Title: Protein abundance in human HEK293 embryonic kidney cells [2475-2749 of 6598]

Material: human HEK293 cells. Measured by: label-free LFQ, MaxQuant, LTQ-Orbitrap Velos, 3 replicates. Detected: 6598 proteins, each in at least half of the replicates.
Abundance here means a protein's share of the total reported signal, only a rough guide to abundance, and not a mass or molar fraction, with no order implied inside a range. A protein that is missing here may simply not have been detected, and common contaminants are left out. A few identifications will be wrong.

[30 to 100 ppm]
AAR2
ABCB7
ABRACL
ACIN1
ACO1
ACOT9
ACY1
ACYP1
ADD3
ADK
AGFG1
AKT1
ALCAM
ALKBH5
ANAPC5
ANKFY1
ANKRD17
APAF1
APOO
ARAP1
ARFGAP1
ARFGEF2
ARHGAP29
ARID4B
ARL6
ARL8A
AS3MT
ATAD2
ATF7IP
ATG16L1
ATM
ATP1B1
ATPAF2
B4DDJ2 (cDNA FLJ59459, highly similar to WW domain-binding protein 2)
B4DN80 (Peptidyl-prolyl cis-trans isomerase)
BAX
BAZ2A
BLM
BPTF
C1orf52
C2CD5
CAMK2D
CAPNS1
CASP7
CC2D1A
CCDC138
CCDC51
CCDC93
CDIPT
CDK5RAP3
CEP44
CHCHD4
CIAPIN1
CLGN
COASY
CTNNAL1
CTNNB1
CTSC
CUL4A
CUX1
CYRIB
CZIB
DAPK3
DAXX
DCP2
DESI1
DIP2B
DMXL1
DNAJB12
DNAJB6
DOCK11
DOHH
DR1
DYNLT3
EBP
EIF2B4
EP400
ETFDH
EXOC3
EXOSC8
FADS2
FAM162A
FASTKD2
FKBP14
FKBP8
FLOT2
FRYL
GALK1
GINS2
GMFB
GNAQ
GON7
GPSM1
GPX1
GSN
GTF3C2
GTF3C5
GTPBP1
GTPBP10
HARS2
HAUS3
HDHD2
HEBP2
HECTD3
ILVBL
INTS14
IRF2BPL
KDM5C
KIF15
KIF21A
KIN
KRI1
L2HGDH
LAMTOR5
LAPTM4A
LIMS1
LRRC8C
LZIC
MAP1S
MAP3K20
MAPKAPK2
MC1R
MEN1
MGA
MINDY3
MME
MPRIP
MRPS14
MRPS33
MTMR6
MTPAP
MYCBP
NCAPG2
NCBP2
NCDN
NCK1
NDRG1
NDRG3
NDUFA12
NDUFS5
NDUFV3
NFKBIA
NIF3L1
NIPSNAP3A
NOLC1
NPM3
NTMT1
NUDT15
NUDT19
NUP50
OSBPL6
PARP2
PCF11
PDE6D
PDPK1/PDPK2P
PDPR
PDXP
PEF1
PELP1
PGM2L1
PHC2
PHF10
PKN1
PLOD1
PLOD3
PLPBP
PLXNA1
PML
PMS1
PMVK
POLG
POLRMT
PPAN
PPCS
PPFIA1
PPIL2
PPP1R10
PPP1R2/PPP1R2B
PPP3CA
PRKAB1
PRPF38B
PSMD5
PSMF1
PTPN9
RAB11B/RAB11A
RABGGTB
RASA1
RBM19
RCC1L
RDH14
REEP4
RGS10
RHEB
RIC8A
RIPK1
RNASEH2A
RNASEH2C
ROCK1
RPS29
RRAGC
RRP7A
RTCA
RTF2
SACS
SBF1
SBNO1
SCD
SCLY
SCRN1
SCYL2
SEC24A
SF3B5
SFXN2
SGPL1
SMG1
SMNDC1
SNX4
SPR
SPRYD4
SPTLC2
SRA1
SRRM1
STAMBP
STEAP2
STK38
STK38L
SYNE1
TACC3
TACO1
TAF6
TBCEL
TBK1
TCAF1
TEX264
TIAL1
TMED1
TMED9
TMEM70
TMEM87A
TMTC3
TPM1
TRAFD1
TRAPPC3
TRIM24
TUBA1C
TUT7
TXNDC9
TXNRD2
UBE2D3/UBE2D2
UBR1
UFD1
UQCRB
USP13
VPS11
VPS13A
VPS28
VPS33A
VPS35L
VPS4A
VPS4B
WARS2
WDR4
WDR6
WDR70
WRAP53
XRCC1
YES1
YOD1
YTHDF1
ZC3HC1
ZMYM2
ZNF318
ZNF512
ZNF622
ZZEF1